Epsin-1 (Epn1) in Rattus norvegicus [O88339]

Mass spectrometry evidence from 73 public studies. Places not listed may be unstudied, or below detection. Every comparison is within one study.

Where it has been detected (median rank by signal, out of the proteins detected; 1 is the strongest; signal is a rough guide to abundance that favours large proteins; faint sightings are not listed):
• medial prefrontal cortex [rank 430 of 4500 (1 study)]
• medial amygdala [rank 720 of 4500 (1 study)]
• hippocampus [rank 830 of 4200 (10 studies, middle half 710 to 950)]
• nucleus accumbens [rank 1000 of 5900 (2 studies, 820 to 1200)]
• brain [rank 810 of 3200 (9 studies, middle half 720 to 1100)]
• neocortex [rank 860 of 3300 (1 study)]
• skeletal muscle [rank 900 of 3400 (1 study)]
• frontal cortex [rank 1400 of 5800 (2 studies, 790 to 2000)]
• cerebellum molecular layer [rank 1400 of 5100 (1 study)]
• visual cortex [rank 860 of 1900 (1 study)]
• lateral septum [rank 1200 of 3800 (1 study)]
• cerebellar white matter [rank 1500 of 4900 (1 study)]
• INS-1E cells [rank 2100 of 10000 (1 study)]
• spinal cord [rank 1600 of 5500 (4 studies, 850 to 2400)]
• cerebral cortex [rank 1400 of 3900 (1 study)]
• neurointermediate lobe of pituitary [rank 2000 of 7400 (2 studies, 1400 to 2600)]
• cortical neurons [rank 1700 of 4700 (1 study)]
• spinal dorsal horn [rank 1000 of 1700 (1 study)]
• kidney [rank 1800 of 5100 (5 studies, 1600 to 2700)]
• heart ventricle [rank 1200 of 2100 (1 study)]
• spleen [rank 1400 of 2600 (1 study)]
• oligodendrocyte precursor cells [rank 1600 of 3400 (1 study)]
• left ventricle [rank 2100 of 5400 (1 study)]
• left atrium [rank 2100 of 5600 (1 study)]
• PC12 cells [rank 1500 of 2900 (2 studies, 1200 to 1900)]
• liver [rank 1700 of 3500 (8 studies, middle half 1500 to 2000)]
• kidney tubules [rank 2300 of 5900 (1 study)]
• right atrium [rank 2300 of 5700 (1 study)]
• right ventricle [rank 2200 of 5300 (1 study)]
• cultured neuronal cells [rank 2500 of 6300 (1 study)]
• cardiomyocytes [rank 2100 of 4700 (2 studies, 1700 to 2600)]
• Sertoli cells [rank 2200 of 4400 (1 study)]
• INS-1 832/13 cells [rank 1900 of 3200 (1 study)]
• bone marrow mesenchymal stromal cells [rank 2900 of 7300 (1 study)]
• heart left ventricle [rank 1900 of 3300 (1 study)]
• lung [rank 2600 of 5100 (3 studies, 1600 to 2800)]
• atrial cardiomyocytes [rank 2400 of 4400 (1 study)]
• heart [rank 2400 of 4400 (7 studies, 970 to 2900)]
• trigeminal ganglion [rank 2700 of 4800 (1 study)]
• testis [rank 2600 of 4200 (2 studies, 2000 to 3300)]
• submandibular gland [rank 2900 of 4700 (1 study)]
• thymus [rank 2700 of 3800 (1 study)]
• NR8383 cells [rank 3400 of 6000 (1 study)]
• spermatids [rank 2900 of 4200 (1 study)]
• INS-1 cells [rank 3300 of 5000 (1 study)]
• heart primordium [rank 4000 of 7200 (1 study)]
• glomerulus [rank 4000 of 6200 (1 study)]
• primitive heart tube [rank 4600 of 7100 (1 study)]

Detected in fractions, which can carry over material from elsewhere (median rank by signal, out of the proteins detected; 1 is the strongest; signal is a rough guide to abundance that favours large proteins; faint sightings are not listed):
• prefrontal cortex, cytosol [rank 220 of 1200 (2 studies)]
• INS-1E cells, nucleus [rank 1300 of 9300 (1 study)]
• hippocampus, synaptoneurosomes [rank 1100 of 3800 (1 study)]
• INS-1E cells, cytoplasm [rank 1800 of 6800 (1 study)]

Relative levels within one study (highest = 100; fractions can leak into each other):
• brain 100, spleen 26, liver 21, kidney 21, down to testis 12
• skeletal muscle 100, kidney 11, lung 8, testis 7
• fractions of INS-1E cells: nucleus 100, cytoplasm 53, whole 40, membranes 16

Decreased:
• angiotumoroid (tumor cells plus microvascular fragments) vs tumor cell spheroid, in angiotumoroids of primary rat breast tumor cells co-cultured with adipose-derived microvascular fragments in low-attachment culture vs spheroids of primary rat breast tumor cells grown in low-attachment culture: 2.2x (n=4)
• angiotumoroid (tumor cells plus microvascular fragments) vs microvascular fragment spheroid, in angiotumoroids of primary rat breast tumor cells co-cultured with adipose-derived microvascular fragments in low-attachment culture vs spheroids of rat adipose-derived microvascular fragments grown in low-attachment culture: 2.2x (n=4)

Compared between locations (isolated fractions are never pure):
• brain vs liver, in Rattus norvegicus: 2.2x higher (n=3)
• membrane fraction vs total lysate, in Rattus norvegicus INS-1E cells: 3x lower (n=3)
• nucleus vs total lysate, in Rattus norvegicus INS-1E cells: 2.3x higher (n=3)
• liver vs brain, in Rattus norvegicus: 4.8x lower (n=8, technical repeats)
• leg muscle vs kidney, in Rattus norvegicus: 9.9x higher (n=4)
• testis vs kidney, in Rattus norvegicus: 1.6x lower (n=4)